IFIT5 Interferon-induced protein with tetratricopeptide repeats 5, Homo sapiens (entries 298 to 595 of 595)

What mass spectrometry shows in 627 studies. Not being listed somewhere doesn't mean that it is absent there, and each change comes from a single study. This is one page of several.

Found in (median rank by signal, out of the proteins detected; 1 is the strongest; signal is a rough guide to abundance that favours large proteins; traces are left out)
• SW620 cells	#3700 of 7300 (2 studies, 3400 to 3900)
• cerebral cortex	#3200 of 5500 (2 studies, 2700 to 3800)
• colon mucosa	#2800 of 4200 (1 study)
• SK-MEL-28 cells	#4500 of 11000 (1 study)
• LUHMES cells	#3000 of 4700 (2 studies, 2500 to 3500)
• mobilized peripheral blood CD34+ cells	#4000 of 8300 (1 study)
• A549-ACE2 cells (Homo sapiens with Severe acute respiratory syndrome coronavirus 2)	#3400 of 6000 (2 studies, 3000 to 3800)
• hCMEC/D3 cells	#3300 of 5500 (2 studies, 1300 to 5200)
• THP-1 macrophages	#3400 of 5900 (2 studies, 3100 to 3800)
• Caco-2 cells (Homo sapiens with Severe acute respiratory syndrome coronavirus 2)	#3800 of 7400 (1 study)
• right atrium	#3300 of 5300 (1 study)
• HEL92.1.7 cells	#3400 of 5800 (1 study)
• iPSC-derived cortical neurons	#3300 of 5500 (2 studies, 2900 to 3700)
• Hs 578T cells	#3400 of 5800 (1 study)
• osteosarcoma cells	#3800 of 7100 (1 study)
• SK-MEL-2 cells	#3600 of 6600 (1 study)
• adrenal gland	#3700 of 6900 (2 studies, 3400 to 4000)
• kidney tubulointerstitium	#3700 of 6800 (1 study)
• bronchial epithelial cells	#3300 of 5500 (1 study)
• sperm	#3700 of 6800 (2 studies, 3200 to 4200)
• VCaP cells	#3800 of 7100 (1 study)
• lung microvascular endothelial cells	#3100 of 4600 (1 study)
• NCI-H292 cells	#3500 of 6000 (1 study)
• TT cells	#4100 of 8100 (1 study)
• NCI-H929 cells	#4200 of 8500 (1 study)
• T47D cells	#3600 of 6200 (2 studies, 3400 to 3800)
• PNT1A cells	#3300 of 5300 (1 study)
• prefrontal cortex	#4200 of 8500 (1 study)
• RPE1 cells	#3300 of 5100 (2 studies, 3200 to 3400)
• pelvis bone marrow	#3400 of 5500 (1 study)
• A549-ACE2 cells	#3600 of 6000 (2 studies, 3300 to 3800)
• CaOV3 cells	#3300 of 5000 (1 study)
• blood neutrophils	#3200 of 4800 (2 studies, 2900 to 3500)
• neural progenitor cells	#3700 of 6500 (2 studies, 2700 to 4800)
• microglia	#3900 of 7200 (1 study)
• SK-MEL-147 cells	#4100 of 8000 (1 study)
• SNU-423 cells	#3800 of 6600 (1 study)
• bronchial epithelial cells (Homo sapiens with Severe acute respiratory syndrome coronavirus 2)	#3400 of 5400 (1 study)
• iPSC-derived macrophages	#3900 of 7200 (2 studies, 2300 to 5600)
• THP-1 macrophages (Homo sapiens with Vaccinia virus)	#4000 of 7200 (1 study)
• tumor	#3700 of 6200 (1 study)
• bronchoalveolar lavage fluid	#3200 of 4600 (1 study)
• iPSC-derived cardiomyocytes	#3800 of 6500 (1 study)
• melanoma	#4000 of 7300 (3 studies, 2200 to 4000)
• KBM-7 cells	#4100 of 7500 (1 study)
• A549-ACE2 cells (Homo sapiens with Severe acute respiratory syndrome-related coronavirus)	#3600 of 5700 (1 study)
• endothelial colony forming cells	#4300 of 8300 (1 study)
• pancreas	#3800 of 6400 (3 studies, 1600 to 3900)
• COR-L24 cells	#4400 of 8500 (1 study)
• left ventricle	#3700 of 6100 (2 studies, 3300 to 4200)
• HepG2 cells	#4300 of 8200 (7 studies, 1800 to 5600)
• pancreatic stroma	#3500 of 5300 (1 study)
• cultured cancer cells	#4400 of 8300 (1 study)
• hippocampal graft (Homo sapiens with Mus musculus)	#4200 of 7600 (1 study)
• embryoid bodies	#4600 of 9000 (1 study)
• AML cells	#3900 of 6600 (1 study)
• SK-OV-3 cells	#3400 of 4900 (1 study)
• organotypic epidermis	#3900 of 6700 (1 study)
• mammary xenograft tumor (Homo sapiens with Mus musculus)	#4400 of 8100 (1 study)
• 293T cells	#4200 of 7600 (1 study)
• RPMI 8226 cells	#3400 of 4900 (1 study)
• colon cancer cells	#3800 of 6100 (1 study)
• RC-K8 cells	#4300 of 7800 (1 study)
• 293T cells (Homo sapiens with Severe acute respiratory syndrome coronavirus 2)	#4300 of 7600 (1 study)
• U-87 MG cells	#4200 of 7400 (3 studies, 1700 to 4400)
• proximal tubular epithelial cells	#3900 of 6400 (1 study)
• temporal cortex	#3600 of 5300 (1 study)
• craniopharyngioma	#3600 of 5300 (1 study)
• cardiac organoids	#4000 of 6600 (1 study)
• kidney cortex	#3900 of 6200 (1 study)
• NCI-H660 cells	#4800 of 9500 (1 study)
• brain endothelial cells	#4500 of 8500 (1 study)
• A549-hACE2 cells	#4000 of 6700 (1 study)
• DAOY cells	#4100 of 7000 (1 study)
• A549-hACE2 cells (Homo sapiens with Severe acute respiratory syndrome coronavirus 2)	#4100 of 6700 (1 study)
• leukemic stem/progenitor cells	#4400 of 7800 (1 study)
• iPSC-derived dopaminergic neurons	#4700 of 8800 (1 study)
• embryonic stem cells	#4800 of 9300 (2 studies, 4400 to 5200)
• BT-474 cells	#4400 of 7700 (2 studies, 3500 to 5300)
• hepatic stellate cells	#4000 of 6400 (1 study)
• retinal pigment epithelium	#4300 of 7100 (1 study)
• SW480 cells	#4700 of 8500 (3 studies, 4500 to 5900)
• colorectal tumor	#5100 of 10000 (1 study)
• 1321N1 cells	#5300 of 11000 (1 study)
• iPSC-derived retinal pigment epithelium	#4500 of 7600 (1 study)
• Calu-3 cells	#4400 of 7400 (2 studies, 4000 to 4900)
• H441 cells	#4600 of 7700 (2 studies, 4100 to 5200)
• A-498 cells	#4600 of 7400 (1 study)
• lymphoma cell lines	#5100 of 9100 (1 study)
• HMy2.C1R cells	#4700 of 7700 (1 study)
• JJN-3 cells	#4900 of 8400 (1 study)
• exocrine pancreas parenchyma	#4100 of 5900 (1 study)
• KYSE-270 cells	#4900 of 8300 (1 study)
• MOLT-4 cells	#4200 of 6100 (1 study)
• myocardium	#4200 of 6000 (1 study)
• valve interstitial cells	#4700 of 7600 (1 study)
• Caco-2 cells	#4700 of 7400 (1 study)
• SKOV3-IP1 cells	#4300 of 6300 (1 study)
• patient-derived tumoroids	#4500 of 6600 (1 study)
• MFM223 and MDA-MB-231 cells	#4600 of 6900 (1 study)
• N/TERT-1 keratinocytes	#4600 of 6900 (1 study)
• colorectal cancer organoids	#4500 of 6400 (1 study)
• prostate cancer organoids	#4800 of 7100 (1 study)
• LNCaP cells	#5300 of 8800 (1 study)
• induced pluripotent stem cells	#5100 of 8100 (3 studies, 2600 to 5200)
• Huh7 cells (Homo sapiens with Severe acute respiratory syndrome coronavirus 2)	#5000 of 7600 (1 study)
• Huh7 cells	#4900 of 7400 (4 studies, 2800 to 6500)
• Ewing sarcoma cells	#5000 of 7300 (1 study)
• gastric cancer cell lines	#5200 of 7500 (1 study)
• Merkel cell carcinoma xenograft tumor (Homo sapiens with Mus musculus)	#6300 of 11000 (1 study)
• SW1463 cells	#5900 of 8600 (1 study)

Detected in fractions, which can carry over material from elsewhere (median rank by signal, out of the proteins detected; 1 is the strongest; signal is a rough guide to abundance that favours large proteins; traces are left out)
• BLaER1 cells, chromatin	#170 of 4800 (1 study)
• liver, microsomes	#310 of 3800 (1 study)
• fibroblasts, cytosol (Homo sapiens with Murine respirovirus)	#730 of 5900 (1 study)
• fibroblasts, cytosol	#1200 of 6100 (1 study)
• fibroblasts, organelles (Homo sapiens with Murine respirovirus)	#1400 of 6700 (1 study)
• cerebral cortex, microvessels	#1400 of 6100 (1 study)

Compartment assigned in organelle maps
• cytosol (UniProt gives cell projection and ruffle membrane)	HEK293 cells, SGBS adipocytes, SGBS preadipocytes, iNeurons
• dense cytosol (UniProt gives cell projection and ruffle membrane)	MRC-5 cells

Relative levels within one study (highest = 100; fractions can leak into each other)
• pleura cancer cell lines 100, thyroid cancer cells 76, central nervous system cancer cell lines 73, kidney cancer cell lines 72, down to endometrium cancer cell lines 22
• BT-549 cells 100, HCC1187 cells 94, LCC2 cells 71, HCC1569 cells 67, down to SK-BR-3 cells 33
• MDA-MB-231 cells 100, MDA-MB-468 cells 59, MDA-MB-453 cells 58, HCC1599 cells 56, down to SUM185PE cells 36
• foreskin fibroblasts 100, embryoid bodies 16, induced pluripotent stem cells 13
• RKO cells 100, HT-29 cells 18, induced pluripotent stem cells 15
• foreskin fibroblasts 100, embryoid bodies 33, embryonic stem cells 24
• foreskin fibroblasts 100, embryoid bodies 36, embryonic stem cells 24
• HL-60 cells 100, PL-21 cells 92, KG-1a cells 26, RS4;11 cells 20, down to SET-2 cells 6
• A375 cells 100, RPMI-7951 cells 76, SK-MEL-1 cells 67, SH-4 cells 63, down to G-361 cells 31
• COG-LL-356h cells 100, CCRF-SB cells 92, TALL-104 cells 84, Kasumi-2 cells 81, down to PEER cells 18
• TT cells 100, COR-L24 cells 93, KYSE-270 cells 54, SU.86.86 cells 5
• HLF cells 100, SNU-387 cells 68, HLE cells 51, PLC/PRF/5 cells 46, down to HuH-1 cells 3
• NCI-H1975 cells 100, BLM cells 97, A431 cells 95, LPS141 cells 71, down to NCI-H2030 cells 19
• SW1990 cells 100, PANC-1 cells 79, MIA PaCa-2 cells 54, HPAC cells 45, down to Panc 10.05 cells 39
• U2OS cells 100, GAMG cells 91, HEK293 cells 66, A549 cells 41, down to HepG2 cells 6
• A2780 cells 100, ES-2 cells 64, NIH:OVCAR-3 cells 44, CaOV3 cells 38, down to KURAMOCHI cells 15
• fractions of neural stem cells: cytosol 100, whole 82, nucleus 33
• fractions of HEK293T cells: whole 100, microsomes 91, REEP5-positive ER membrane vesicles 49
• fractions of MDA-MB-231 cells: small extracellular vesicles 100, blebbisomes 74, motile vesicles 51, large extracellular vesicles 28

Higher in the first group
• NS1 G184R vs NS1 G184 virus (S103/I106 background) [human A549 cells]: 2× (n=6)
• NS1 G184R vs NS1 G184 virus (F103/M106 background) [human A549 cells]: 1.9× (n=6)
• NS1 G184R vs NS1 G184 virus (dsRNA-binding mutant, F103/M106 background) [human A549 cells]: 1.9× (n=6)
• IFNα (500 U/ml, 16 h) vs no IFNα, in V5-EGFP expressing cells [human A549 cells expressing doxycycline-induced V5-tagged proteins]: 8.8× (n=3)
• interferon alpha (500 U/mL, 16 h) vs untreated, in eGFP-expressing cells [human A549 cells with doxycycline-induced expression of a V5-tagged protein]: 3.2× (n=3)
• influenza A virus infection (18 h) vs mock [human A549 cells]: 1.7× (n=3)
• wild-type IFN-beta 1x vs mock [human A549 lung epithelial cells carrying an ISG15-promoter Renilla reporter (AIR cells)]: 2.2× (n=3)
• wild-type IFN-beta 10x vs mock [human A549 lung epithelial cells carrying an ISG15-promoter Renilla reporter (AIR cells)]: 3.7× (n=3)
• IFN-beta deltaS13 1x vs mock [human A549 lung epithelial cells carrying an ISG15-promoter Renilla reporter (AIR cells)]: 3.3× (n=3)
• IFN-beta deltaS13 10x vs mock [human A549 lung epithelial cells carrying an ISG15-promoter Renilla reporter (AIR cells)]: 4.3× (n=3)
• nsp15 H235A EndoU mutant vs wild-type SARS-CoV-2 (72 h) [human stem cell-derived lung alveolar type II epithelial cells]: 2.3× (n=3)
• nsp15 K290A EndoU mutant vs wild-type SARS-CoV-2 (72 h) [human stem cell-derived lung alveolar type II epithelial cells]: 2.9× (n=3)
• TGS1 knockdown vs control shRNA [human acute myeloid leukaemia cells]: 1.7× (n=3)
• EBV infection (2 days) vs uninfected [primary B cells isolated from human peripheral blood and cultured]: 1.6× (n=3)
• EBV infection (4 days) vs uninfected [primary B cells isolated from human peripheral blood and cultured]: 1.6× (n=3)
• EBV infection (7 days) vs uninfected [primary B cells isolated from human peripheral blood and cultured]: 1.4× (n=3)
• EBV infection (14 days) vs uninfected [primary B cells isolated from human peripheral blood and cultured]: 1.3× (n=3)
• interferon gamma vs untreated [human blood outgrowth endothelial cells grown in culture]: 3.5× (n=3)
• interferon gamma vs untreated [cultured human brain endothelial cells]: 5× (n=3)
• RS-35d (20 µM, 24 h) vs DMSO vehicle [human BxPC-3 pancreatic ductal adenocarcinoma cells]: 2× (n=3)
• TNFa-mix vs untreated [human Caco-2 cells]: quantified only in TNFa-mix (n=6)
• SARS-CoV-2 infection (24 h) vs mock [human Caco-2 cells]: 1.9× (n=3)
• SARS-CoV-2 infection (24 h) vs mock [human Calu-3 cells]: 1.5× (n=3)
• ancestral SARS-CoV-2 (3 days) vs UV-inactivated ancestral virus [human Calu-3 lung adenocarcinoma cells]: 2.1× (n=3)
• ancestral SARS-CoV-2 (3 days) vs not infected [human Calu-3 lung adenocarcinoma cells]: 2.1× (n=3)
• alpha variant SARS-CoV-2 (3 days) vs not infected [human Calu-3 lung adenocarcinoma cells]: 2.2× (n=3)
• ancestral SARS-CoV-2 (7 days) vs UV-inactivated ancestral virus [human Calu-3 lung adenocarcinoma cells]: 2.3× (n=3); this study has 2 more such comparisons
• 100 U interferon-beta vs vehicle at time point 6 [primary human CD4 T cells]: 1.7× (n=4)
• 1000 U interferon-beta vs vehicle at time point 6 [primary human CD4 T cells]: 1.8× (n=4)
• 100 U interferon-beta vs vehicle at time point 7 [primary human CD4 T cells]: 4.1× (n=4)
• 1000 U interferon-beta vs vehicle at time point 7 [primary human CD4 T cells]: 4.1× (n=4)
• day 70 vs day 0 of differentiation [human cerebral organoids derived from stem cells]: 1.9× (n=4)
• inflamed Crohn's disease vs non-IBD control [colon mucosa from surgical resections of humans]: 2.1× (n=8)
• interferon gamma (600 ng/ml, 48 h) vs DMSO vehicle control [colorectal cancer patient-derived organoid cells expanded in culture]: 9× (n=3)
• embryoid body differentiation vs undifferentiated stem cells [embryoid bodies differentiated from human H9 embryonic stem cells vs human H9 embryonic stem cells]: 1.4× (n=3)
• embryoid body differentiation vs undifferentiated stem cells [embryoid bodies differentiated from human HS980 embryonic stem cells vs human HS980 embryonic stem cells]: 1.5× (n=3)
• neoplastic parenchyma vs histologically healthy acinar parenchyma [microdissected parenchymal regions of pancreas from pancreatic ductal adenocarcinoma patients]: 2.4× (n=9)
• Sendai virus infection vs uninfected [subcellular fractions of human fibroblast cells]: 1.5× (n=3)
• Sendai virus (8 h) vs uninfected [human fibroblast cells]: 1.5× (n=2)
• HSV-1 infection 48 h vs 0 h [human gingival fibroblasts cultured in vitro]: 1.5× (n=3)
• HSV-1 infection 72 h vs 0 h [human gingival fibroblasts cultured in vitro]: 1.7× (n=3)
• USP18 knockout vs wild type, both treated with IFN [human HAP1 cells]: 3.5× (n=3)
• IFNα2a vs untreated, in USP18 knockout [human HAP1 cells]: 23× (n=3)
• HCMV infection (48 h) vs mock, in wild-type cells [human HFF-1 foreskin fibroblasts]: 2× (n=4)
• HCMV infection (72 h) vs mock, in wild-type cells [human HFF-1 foreskin fibroblasts]: 1.6× (n=4)
• HCMV infection (48 h) vs mock, in ZAP knockout cells [human HFF-1 foreskin fibroblasts]: 2.1× (n=4)
• MG132 (from 2 h after infection) vs no MG132, in vaccinia virus infection at 12 h [human HFFF-TERT fibroblasts]: 3.1× (n=3)
• interferon gamma vs untreated [cultured human umbilical vein endothelial cells]: 3.3× (n=3)
• day 7 vs day 0 of differentiation [human imBMEP-A immortalized bone marrow erythroid progenitor cells]: quantified only in Day 7 (n=8)
• day 1 vs day 0 of neuronal differentiation [H9 human embryonic stem cells differentiating into induced neurons by NGN2 induction]: 1.4× (n=2)
• day 2 vs day 0 of neuronal differentiation [H9 human embryonic stem cells differentiating into induced neurons by NGN2 induction]: 2× (n=2)
• day 4 vs day 0 of neuronal differentiation [H9 human embryonic stem cells differentiating into induced neurons by NGN2 induction]: 2.7× (n=2)
• day 6 vs day 0 of neuronal differentiation [H9 human embryonic stem cells differentiating into induced neurons by NGN2 induction]: 4.1× (n=2); this study has 3 more such comparisons
• 9 days of differentiation vs undifferentiated iPSCs [human iPSC-derived NGN2-induced glial-free excitatory neurons (igNeurons) differentiated from iPSCs]: 5.9× (n=3)
• day 40 neurons vs undifferentiated iPSCs [human iPSC-derived NGN2-induced glial-free excitatory neurons (igNeurons) differentiated from iPSCs]: 8.5× (n=3)
• day 7 of neuronal induction vs undifferentiated iPSCs [human iPSC-derived cells carrying doxycycline-inducible NGN2, cultured feeder-free]: 4.7× (n=3)
• day 14 of neuronal induction vs undifferentiated iPSCs [human iPSC-derived cells carrying doxycycline-inducible NGN2, cultured feeder-free]: 6× (n=3)
• day 60 vs day 5 of maturation, cTnC D65A mutant [human iPSC-derived cardiomyocytes]: 4× (n=3)
• day 17 of differentiation vs day 0 [human induced pluripotent stem cells differentiated into keratinocytes in culture]: 3.7× (n=5)
• passage 0 vs day 17 of differentiation [human induced pluripotent stem cells differentiated into keratinocytes in culture]: 3.3× (n=5)
• LPS (24 h) vs unstimulated [human iPSC-derived macrophages (KOLF2 line) differentiated in culture]: 1.9× (n=3)
• day 10 of neuronal differentiation vs undifferentiated iPSCs [human KOLF2.1J iPSCs differentiated into neurons in culture]: 1.9× (n=5)
• day 14 of neuronal differentiation vs undifferentiated iPSCs [human KOLF2.1J iPSCs differentiated into neurons in culture]: 2.3× (n=5)
• day 21 of neuronal differentiation vs undifferentiated iPSCs [human KOLF2.1J iPSCs differentiated into neurons in culture]: 2× (n=5)
• day 28 of neuronal differentiation vs undifferentiated iPSCs [human KOLF2.1J iPSCs differentiated into neurons in culture]: 1.8× (n=5)
• CTL019 CAR-T cells (3 days) vs no CAR-T cells, non-targeting control [human JeKo-1 mantle cell lymphoma cells with CRISPR activation]: 2.3× (n=3)
• chronic BRAF-inhibitor resistant vs parental, both DMSO-treated [human K029A melanoma cells]: 1.9× (n=3)
• day 34 vs day 22 of differentiation [kidney organoids differentiated from human induced pluripotent stem cells]: 1.7× (n=3)
• interferon gamma vs untreated [cultured human liver endothelial cells]: 3.3× (n=3)
• day 15 of differentiation vs day 0, wild type [human LUHMES cells differentiated towards neurons in culture]: 1.7× (n=3)
• M1 macrophages vs monocytes [monocyte-derived myeloid cells from healthy human blood donors vs monocytes from healthy human blood donors]: 2.5× (n=3)
• CDS2 knockout vs control sgRNA [human MCF7 breast cancer cells]: 2.2× (n=4)
• NEDD4 siRNA knockdown vs control siRNA [human MDA-MB-231 breast cancer cells]: 1.8× (n=3)
• MDA-MB-231 triple-negative breast cancer cells vs non-tumorigenic MCF-10A cells [human MDA-MB-231 breast cancer cells vs human MCF-10A breast epithelial cells]: 4.7× (n=9)
• M1 polarization (LPS + IFN-gamma) vs M2 polarization (IL-4 + IL-13) [in vitro polarized macrophages derived from blood monocytes of healthy donors]: 2.9× (n=3)
• SARS-CoV-2 infection (72 h) vs mock infection [primary human nasal epithelial cells differentiated at air-liquid interface]: 1.9× (n=6)
• IFN-γ (24 h) vs no IFN-γ, both with negative control siRNA [human NCI-H1944 lung adenocarcinoma cells]: 1.5× (n=3)
• IFN-γ (48 h) vs no IFN-γ, both with negative control siRNA [human NCI-H1944 lung adenocarcinoma cells]: 1.6× (n=3)
• IFN-γ (24 h) vs no IFN-γ, both with PTP4A1 siRNA [human NCI-H1944 lung adenocarcinoma cells]: 1.9× (n=3)
• IFN-γ (48 h) vs no IFN-γ, both with PTP4A1 siRNA [human NCI-H1944 lung adenocarcinoma cells]: 2.1× (n=3)
• DOT1L inhibitor plus EZH2 inhibitor vs DMSO [human OCI-Ly8 diffuse large B cell lymphoma cells]: 1.7× (n=4)
• radioresistant OE33R vs parental radiosensitive OE33P [human OE33 oesophageal adenocarcinoma cells]: 1.7× (n=4)
• day 8 vs day 0 of neuronal induction, 2D culture [human ReNcell neural stem cells differentiated into neurons]: 1.5× (n=2)
• VZV infection (48 h) vs uninfected [human SK-N-BE2 neuroblastoma cells]: 1.7× (n=12)
• 500 nM decitabine vs untreated [human SKOV3-IP1 ovarian cancer cells]: 2.5× (n=3)
• IFNγ priming vs no priming, both infected with EPEC-0 for 2 h [human SNU-C5 colorectal cancer cells]: 2× (n=2)
• IFNγ priming vs no priming, both infected with EPEC-1 for 2 h [human SNU-C5 colorectal cancer cells]: 2× (n=2)
• SW620 vs SW480 cells [human SW620 colorectal adenocarcinoma cells vs human SW480 colorectal adenocarcinoma cells]: 1.7× (n=3)
• interferon alpha (10 ng/mL, 16 h) vs untreated [human THP-1 monocytic cells]: 4× (n=3)
• heat-inactivated MVA (12 h) vs mock-infected (12 h) [PMA-differentiated human THP-1 macrophages]: 3.1× (n=2)
• tRNALeu(TAA) transfection vs no tRNA, both with 100 nM camptothecin [human TOV-112D ovarian cancer cells treated with transfection reagent]: 2.4× (n=3)
• 2% DMSO vs N2B27 medium without DMSO [human naive pluripotent stem cells differentiated in 2D culture toward trophectoderm]: 1.7×
• IFN-γ (24 h) vs untreated control at 24 h [human U-2 OS osteosarcoma cells]: 5.6× (n=3)

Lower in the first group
• 22Rv1 prostate cancer cells vs benign RWPE-1 cells, both in MEM [human 22Rv1 prostate cancer cells vs human RWPE-1 benign prostate epithelial cells]: quantified only in RWPE-1 MEM (n=3)
• RTCB knockout vs non-targeting control, both pre-treated with interferon alpha [human A549 lung adenocarcinoma cells pre-treated with interferon alpha]: 2× (n=4)
• HIV-1 and SARS-CoV-2 co-infection vs mock [primary human brain astrocytes cultured from healthy cortical tissue]: 1.5× (n=3)
• FBL knockdown vs scrambled control, 96 h [cultured human cells]: 1.7× (n=3)
• HA-tagged Orf9b expression vs mock, in TOM70 knockdown cells [human HEK293 cells grown on galactose medium]: quantified only in KD mock (n=4)
• hypoxia (1% O2, 1 week) vs normoxia (21% O2) [human HEK293 wild-type cells]: 1.5× (n=3)
• cPDS vs untreated [human HEK293T cells]: 1.6× (n=5)
• ATP5PD knockout vs wild type [human HEK293T cells]: 1.5× (n=3)
• monkeypox virus infection (6 h) vs mock infection (6 h) [human HFF-1 foreskin fibroblast cells]: 3.2× (n=5)
• vaccinia virus 4 h vs 18 h mock [human HFFF-TERT fibroblasts]: 2.4× (n=3)
• vaccinia virus 6 h vs 18 h mock [human HFFF-TERT fibroblasts]: 3.7× (n=3)
• vaccinia virus 8 h vs 18 h mock [human HFFF-TERT fibroblasts]: 4.3× (n=3)
• vaccinia virus 12 h vs 18 h mock [human HFFF-TERT fibroblasts]: 5.6× (n=3); this study has 2 more such comparisons
• PHD2 and GSTP1 double knockout vs control [human HT29 colorectal cancer cells]: 1.5× (n=3)
• iPSC 201B7 vs parental dermal fibroblasts [human induced pluripotent stem cells 201B7 vs human dermal fibroblasts HDF1388 in culture]: 4.9× (n=3)
• aneurysm tissue without thrombus vs control aorta [infrarenal abdominal aorta tissue from human adults]: 2.5× (n=5)
• erdafitinib-resistant vs parental [human JMSU1 bladder cancer cells]: 1.6× (n=3)
• LNCaP prostate cancer cells vs benign RWPE-1 cells, both in MEM [human LNCaP prostate cancer cells vs human RWPE-1 benign prostate epithelial cells]: 12× (n=3)
• long-term estrogen-deprived (LTED) vs parental, both serum-starved and unstimulated [human MCF7 breast cancer cells]: 1.7× (n=3)
• long-term estrogen-deprived (LTED) cells in their own estrogen-free medium vs parental cells in normal medium [human MCF7 breast cancer cells]: 2.1× (n=3)
• long-term estrogen deprivation vs parental regular medium [human MCF7 breast cancer cells]: 1.9× (n=3)
• vvDD-IL15 vaccinia virus infection vs mock [human PANC-1 pancreatic carcinoma cells]: 2.4× (n=4)
• vvDD-IL2 vaccinia virus infection vs mock [human PANC-1 pancreatic carcinoma cells]: 2.5× (n=4)
• PC3 prostate cancer cells vs benign RWPE-1 cells, both in MEM [human PC3 prostate cancer cells vs human RWPE-1 benign prostate epithelial cells]: 3.6× (n=3)
• signet ring carcinoma cells vs non-cancerous epithelial cells [laser-microdissected cells from formalin-fixed prostate tissue of a patient with signet ring cell carcinoma]: 1.8× (n=3)
• KSFM vs MEM culture medium in RWPE-1 cells [human RWPE-1 benign prostate epithelial cells]: 1.9× (n=3)
• 10 µM TBBPS vs DMSO (8 days) [in vitro differentiated human SGBS adipocytes]: 1.5× (n=4)
• retinoic acid (7 days) vs vehicle [human SH-SY5Y neuroblastoma cells]: quantified only in vehicle 7 d (n=3)
• FB23-2 (8 µM, 24 h) vs DMSO [patient-derived SU-DIPGXIII diffuse midline glioma cells]: 3.7× (n=3)
• TBXT-inhibiting DARPin D4 vs control DARPin E3_5, both with non-targeting sgRNA [human UM-Chor1 chordoma cells expressing Cas9]: 2.9× (n=3)
• TBXT-inhibiting DARPin D4 vs control DARPin E3_5, both with IGFBP3 knockout [human UM-Chor1 chordoma cells expressing Cas9]: 1.7× (n=3)
• reconditioning with whole blood vs decellularized [tissue-engineered human veins]: 1.4× (n=15)

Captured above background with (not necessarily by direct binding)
• One-STrEP-LGP2 pull-down vs One-STrEP-Cherry pull-down [Strep-tag pull-downs from human HEK293 cells]: quantified only in LGP2 bait (n=3)
• BirA*-FLAG-HDLBP induced (doxycycline) vs uninduced, both with biotin [streptavidin pull-downs of biotinylated proteins from human HEK293 Flp-In T-REx cells carrying BirA*-FLAG-HDLBP]: 64× (n=2)
• TurboID-TTC5 pull-down vs untagged cells, both DMSO [streptavidin pull-downs of biotinylated proteins from human Flp-In T-REx HEK293 cells]: 2.1× (n=2)
• AMP-Rlig1 pull-down vs bead control, unstressed cells [pull-downs with recombinant AMP-Rlig1 from lysates of human HEK293 Rlig1-knockout cells vs pull-downs with beads alone from lysates of human HEK293 Rlig1-knockout cells]: quantified only in AMP-Rlig1 (n=3)
• K57A-Rlig1 pull-down vs bead control, unstressed cells [pull-downs with recombinant K57A-Rlig1 from lysates of human HEK293 Rlig1-knockout cells vs pull-downs with beads alone from lysates of human HEK293 Rlig1-knockout cells]: quantified only in K57A-Rlig1 (n=3)
• BirA*-LSD1 pull-down vs BirA*-NLS [streptavidin pull-downs from human HEK293T cells transiently expressing BirA* fusion proteins]: 2.7× (n=3)
• H1.2 pull-down vs empty beads [Strep-Tactin pull-downs from human HEK293T cell lysate]: quantified only in H1.2 (n=3)
• TMEM9B-AS1 RNA pull-down vs negative control RNA pull-down [RNA pull-downs from differentiated primary human skeletal muscle myotubes]: quantified only in TMEM9B-AS1 RNA (n=3)
• BirA-KINDLIN3 vs wild type, both with biotin [streptavidin pull-downs from human NB4 promyelocytic leukemia cells differentiated with ATRA for 7 days]: 19× (n=3)
• BirA-KINDLIN3 vs wild type, both without added biotin [streptavidin pull-downs from human NB4 promyelocytic leukemia cells differentiated with ATRA for 7 days]: 2.5× (n=3)
• 673A-Ald probe pull-down vs DMSO no-probe control [streptavidin pull-downs from human cells with doxycycline-induced NRAS Q61R expression after 14 days of senescence induction]: 4.7× (n=4)
• 5' triphosphate ssRNA vs 5' hydroxyl ssRNA [nucleic acid affinity pull-downs from lysates of human THP-1 cells]: quantified only in ssRNA-PPP (n=3)
• 5' cap ssRNA vs 5' hydroxyl ssRNA [nucleic acid affinity pull-downs from lysates of human THP-1 cells]: quantified only in ssRNA-CAP (n=3)
• 5' cap0 ssRNA vs 5' hydroxyl ssRNA [nucleic acid affinity pull-downs from lysates of human THP-1 cells]: quantified only in ssRNA-CAP0 (n=3)
• 5' cap0 dsRNA vs 5' hydroxyl dsRNA [nucleic acid affinity pull-downs from lysates of human THP-1 cells]: quantified only in dsRNA-CAP0 (n=4)

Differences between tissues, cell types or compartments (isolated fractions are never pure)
• nucleus vs cytosol, resting cells [Homo sapiens CD4+ T cells]: 3.7× lower (n=3)
• membrane/organelle fraction vs cytosol, resting cells [Homo sapiens CD4+ T cells]: 2.9× lower (n=3)
• fibroblasts vs iPSCs [Homo sapiens]: 5.6× higher (n=3)
• foreskin fibroblasts vs H9 embryonic stem cells [Homo sapiens]: 4.2× higher (n=3)
• foreskin fibroblasts vs HS980 embryonic stem cells [Homo sapiens]: 4× higher (n=3)
• nuclear vs cytoplasmic fraction, mock-infected [Homo sapiens foreskin fibroblasts]: 2.1× lower (n=3)
• nuclear fraction vs cytoplasmic fraction [Homo sapiens HEK293F cells]: quantified only in cytoplasm input (n=4)
• HUVECs vs iPSCs [Homo sapiens]: 12× higher (n=3)
• neurites vs somata, wild-type ZNF804A [Homo sapiens iPSC-derived cortical neurons]: 2.2× higher (n=5)
• liver sinusoidal endothelial cells vs hepatocytes [Homo sapiens]: 4× higher (n=3)
• MoVes vs small EVs [extracellular vesicles from human MDA-MB-231 breast cancer cells]: 1.9× lower (n=3)
• nucleus vs whole cell input [human neural stem cells]: 2.3× lower (n=4)
• nucleus vs cytosol [human neural stem cells]: 2.7× lower (n=4)
• RKO cells vs iPSCs [Homo sapiens]: 6.8× higher (n=3)

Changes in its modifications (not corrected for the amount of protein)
• K126 acetylation (Q13325): HDAC3 knockout with catalytically inactive HDAC3 vs wild type [human HAP1 cells]: 1.5× lower (n=3)
• S195 phosphorylation (Q13325): USP7 inhibitor (2 h) vs untreated [human retinal pigment epithelial cells]: 2.3× higher (n=3)
• S195 phosphorylation (Q13325): USP7 inhibitor (4 h) vs untreated [human retinal pigment epithelial cells]: 3.5× higher (n=2)
• S195 phosphorylation (Q13325): okadaic acid vs untreated [human retinal pigment epithelial cells]: 1.3× higher (n=3)
• S392 phosphorylation (Q13325): 10% serum (10 min) vs untreated [human HaCaT cells]: 10× higher (n=4)